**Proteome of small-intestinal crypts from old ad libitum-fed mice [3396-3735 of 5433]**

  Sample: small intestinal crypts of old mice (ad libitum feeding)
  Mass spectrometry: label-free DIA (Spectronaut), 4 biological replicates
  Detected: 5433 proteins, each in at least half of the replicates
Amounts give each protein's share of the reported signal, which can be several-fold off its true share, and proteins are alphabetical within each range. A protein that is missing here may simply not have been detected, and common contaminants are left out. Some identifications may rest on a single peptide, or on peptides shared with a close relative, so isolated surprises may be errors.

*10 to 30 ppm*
  Aars2
  Abcb11
  Ablim1
  Acadsb
  Acbd5
  Acta1
  Actr1a
  Adi1
  Adprs
  Aip
  Akr1c18
  Alg11
  Alg9
  Amfr
  Ank3
  Anxa6
  Arfrp1
  Arhgap27
  Arhgef1
  Armc8
  Arpc5l
  Atp2c1
  Atp6ap2
  Atrx
  Atxn2
  Avil
  B3glct
  B4galt1
  Babam2
  Bcas1
  Bcl2l15
  Birc6
  Bmp2k
  Bpnt2
  Brcc3
  Bri3bp
  Brk1
  Brox
  Capn13
  Card19
  Carm1
  Ccdc90b
  Ccl9
  Cd2bp2
  Cdkn2aip
  Cdkn2aipnl
  Cep43
  Cetn2
  Chek2
  Ciao2a
  Ciao2b
  Ckap4
  Cldn12
  Clec2d
  Clec2h
  Cmc2
  Cmpk2
  Cmtm4
  Cnot2
  Cnpy3
  COA4
  Coa5
  Commd6
  Commd9
  Cox10
  Cpq
  Cpsf4
  Crnkl1
  Csnk2a2
  Ctdnep1
  Ctu1
  Cul2
  Cul4a
  Cwc22
  Cyp20a1
  Dcaf13
  Dctpp1
  Dcun1d1
  Dcxr
  Ddx20
  Ddx51
  Ddx54
  Defa4
  Dennd4c
  Dguok
  Dmd
  Dnajc1
  Dnttip1
  Dock7
  Dpy30
  Ehd4
  Ehmt1
  Eif2b4
  Eif4ebp2
  Elac2
  Elmod2
  Elp1
  Emc6
  Enoph1
  Entpd7
  Ephb4
  Ergic2
  Esyt2
  Exd2
  Exosc3
  Fam50a
  Fam83b
  Fam83f
  Flna
  Fmr1
  Fxyd3
  Fyttd1
  Gaa
  Galnt6
  Gapvd1
  Gata4
  Gid8
  Git1
  Gnpnat1
  Golga1
  Gopc
  Gorasp1
  Gosr2
  Gpr89
  Gps1
  Gtpbp10
  Hax1
  Hbs1l
  Hdhd2
  Hells
  Hgs
  Hid1
  Hira
  Hopx
  Hpf1
  Hspbp1
  Ifitm3
  Ighg2b
  Ighv1-62-3
  Ipo4
  Isg20l2
  Itgav
  Jtb
  Kdm2a
  Kmt2a
  Kpna1
  Kpna4
  Kpna6
  L1cam
  Lemd3
  Limd1
  Limk2
  Lmbrd2
  Lmf1
  Lrpap1
  LRWD1
  Lxn
  Mad1l1
  Magi1
  Mak16
  Map2k4
  Mapk14
  Marveld2
  Mfsd10
  Mgat1
  Mien1
  Mlf2
  Mlycd
  Mrgbp
  Mrpl10
  Mrps18c
  Mtch1
  Mtrf1l
  Naa10
  Naa25
  Nacc1
  Nars2
  Ncstn
  Ndc1
  Ndufaf1
  Nectin3
  Nelfa
  Nelfe
  Nemp1
  Nenf
  Nfatc2ip
  Nherf4
  Nktr
  Nle1
  Nob1
  Nol11
  Nol6
  Nubpl
  Nudt7
  Nup160
  Nup188
  Nvl
  Oxsm
  Pak1ip1
  Pals2
  Papola
  Pars2
  Pdcd6
  Pelp1
  Pglyrp1
  Phactr4
  Pin4
  Pitpnb
  Pkn1
  Plbd2
  Plch1
  Plekhb2
  Pml
  Pmvk
  Pnpla6
  Pold3
  Polr1e
  Polr2d
  Ppan
  Ppil3
  Ppox
  Ppp1r8
  Praf2
  Prkab1
  Ptpa
  Ptpn6
  Ptprg
  Pwp1
  Q8VE95 (UPF0598 protein C8orf82 homolog)
  Qrsl1
  Rab11fip1
  Rab19
  Rabl3
  Rbbp6
  Rbm4
  Rbmxl1
  Rcor1
  Reep4
  Rfc1
  Rgn
  Rif1
  Rigi
  Rint1
  Rnaset2
  Rnf126
  Rnf20
  Rnf213
  Rrp1
  Sdc4
  Sdr39u1
  Sec16b
  Sel1l3
  Selenok
  Serinc3
  Slc22a1
  Slc25a16
  Slc35c1
  Slc38a10
  Slc39a5
  Slc6a20a
  Slk
  Smap1
  Smarcd1
  Snf8
  Snx27
  Sp1
  Spns1
  Sppl2a
  Srxn1
  Stag2
  Stk38
  Strip1
  Strn4
  Stxbp2
  Stxbp5
  Sugp1
  Sumf1
  Suv39h1
  Sympk
  Syne1
  Tac1
  Taf10
  Taf8
  Tap2
  Tbcd
  Them4
  Thnsl2
  Timm10b
  Timm29
  Tk1
  Tle3
  Tmc4
  Tmem126b
  Tmem165
  Tmem253
  Tmem41a
  Tmem41b
  Tmem43
  Tmem87b
  Tmub1
  Tomm6
  Tor1aip1
  Trappc13
  Trim43b/Trim43c/Trim43a
  Trmt5
  Tspan14
  Tsr2
  Tstd3
  Tvp23b
  Uaca
  Uba5
  Uba6
  Ube2r2
  Ube3c
  Ubl4a
  Ubp1
  Ubqln4
  Ubxn1
  Uck2
  Unc45a
  Usp4
  Utp6
  Vac14
  Vps52
  Vps72
  Wars2
  Washc1
  Wdhd1
  Wdr11
  Wdr26
  Wdr74
  Wfs1
  Wipi2
  Wls
  Xirp2
  Xpo4
  Yif1a
  Ythdc1
  Zbtb7a
  Zng1